**lsy-22 – STI1 domain-containing protein, Caenorhabditis elegans**

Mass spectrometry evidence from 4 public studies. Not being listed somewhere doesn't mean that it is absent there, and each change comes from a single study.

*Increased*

• ufd-3 mutant vs wild type — whole Caenorhabditis elegans worms — 1.7x (n=3)
• added Hsp17 vs no added chaperone — soluble fraction of lysate from non-synchronized hsp-17 deletion Caenorhabditis elegans heated at 37 °C — 1.5x (n=4)
• added Sip1 vs no added chaperone — soluble fraction of lysate from non-synchronized hsp-17 deletion Caenorhabditis elegans heated at 37 °C — 1.7x (n=4)
• day 5 vs day 1 of adulthood, wild type — whole adult C. elegans worms — 2x (n=4)
• ncl-1 RNAi vs control RNAi at adult day 2 — whole adult Caenorhabditis elegans worms fed E. coli HT115 — 2.1x (n=5)
• adult day 12 vs adult day 2, both control RNAi — whole adult Caenorhabditis elegans worms fed E. coli HT115 — 4.1x (n=5)

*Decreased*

• tif-1A RNAi vs control RNAi at adult day 12 — whole adult Caenorhabditis elegans worms fed E. coli HT115 — 1.8x (n=5)

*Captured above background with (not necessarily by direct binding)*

• Sip1 pull-down vs pre-immune serum control, at 20 °C — antiserum co-immunoprecipitations from lysate of mixed-stage Caenorhabditis elegans worms — quantified only in Sip1 20 °C (n=3)
• Hsp16.2 pull-down vs pre-immune serum control, at 20 °C — antiserum co-immunoprecipitations from lysate of mixed-stage Caenorhabditis elegans worms — quantified only in Hsp16.2 20 °C (n=3)